# Mus musculus C-type lectin domain family 4 member F (Clec4f)

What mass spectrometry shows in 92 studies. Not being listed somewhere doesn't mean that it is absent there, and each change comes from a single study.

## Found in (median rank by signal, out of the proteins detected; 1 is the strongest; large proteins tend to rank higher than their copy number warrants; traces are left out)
• blood plasma; no. 360 of 1100 (5 studies, 210 to 1200)
• liver-recruited macrophages; no. 840 of 4600 (1 study)
• blood serum; no. 400 of 840 (3 studies, 240 to 450)
• liver; no. 1700 of 5100 (79 studies, middle half 1300 to 2000)
• liver sinusoidal endothelial cells; no. 2000 of 6500 (1 study)
• hepatocytes; no. 3100 of 5900 (2 studies, 1100 to 5100)
• brain; no. 4200 of 8300 (2 studies, 3700 to 4600)
• kidney; no. 5200 of 11000 (1 study)

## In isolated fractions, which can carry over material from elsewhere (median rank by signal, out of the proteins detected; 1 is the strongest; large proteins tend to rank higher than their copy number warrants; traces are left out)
• liver, nuclear extract; no. 1300 of 6500 (1 study)
• liver, cytoplasm; no. 1400 of 6600 (1 study)

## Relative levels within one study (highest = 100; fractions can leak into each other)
• liver 100, brain 15, kidney 10
• liver 100, brain 29, kidney 20
• liver 100, spleen 16

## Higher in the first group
• NPLC0393 vs no NPLC0393, both with CCl4 — liver of male C57BL/6 mice — 1.3× (n=3)
• advanced NASH (fibrotic) vs normal — liver of mice — 1.7× (n=8)
• high-fat diet vs regular chow diet, 6 months — liver of Ldlr-deficient mice — 1.7× (n=6)
• C26 tumour-bearing cachexia vs PBS control, both vehicle-treated — liver of adult male CD2F1 mice — 2.3× (n=4)

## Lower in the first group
• pexidartinib (PLX3397) microglia depletion vs untreated control — cerebrospinal fluid of 3-month-old C57BL/6J mice — 2.7× (n=9)
• DEN-induced tumor vs saline-treated liver — mitochondria isolated from liver of adult C3H/HeJ mice — 3.9× (n=8)
• DEN-induced tumor vs nontumor tissue of DEN-treated mice — mitochondria isolated from liver of adult C3H/HeJ mice — 4.7× (n=9)
• Apc/Smad4 intestinal cancer cachexia vs wild-type littermates, females — liver of C57BL/6N-background mice — 1.5× (n=2)
• CGI-58 ASO vs control ASO, both on CDAHFD — liver of mice fed a choline-deficient, L-amino acid-defined, high-fat diet — 1.7× (n=6)
• hepatocyte Tsc1 knockout with RagA GTP vs wild type — livers of adult female mice after 24 h fasting — 1.4× (n=4)
• bleomycin-induced fibrosis at day 28 vs healthy day 0 — lung tissue of mice — 1.6× (n=4)
• 24 h 2D culture of primary hepatocytes vs whole liver — primary hepatocytes isolated from liver of adult male C57BL/6NTac mice and 2D-cultured vs liver of adult male C57BL/6NTac mice — quantified only in Liver (n=8)

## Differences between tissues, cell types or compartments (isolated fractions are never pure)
• kidney vs brain — Mus musculus — 1.5× lower (n=2)
• kidney vs liver, ZT4 — Mus musculus nuclear extract — quantified only in Liver ZT4 (n=3)
• kidney vs liver, ZT7 — Mus musculus nuclear extract — quantified only in Liver ZT7 (n=3)
• kidney vs liver, ZT10 — Mus musculus nuclear extract — quantified only in Liver ZT10 (n=3)
• liver vs brain — Mus musculus — 6.8× higher (n=2)
• liver vs brain — Mus musculus — 3.4× higher (n=2)
• lung vs liver, ZT7 — Mus musculus nuclear extract — quantified only in Liver ZT7 (n=3)
• lung vs liver, ZT10 — Mus musculus nuclear extract — quantified only in Liver ZT10 (n=3)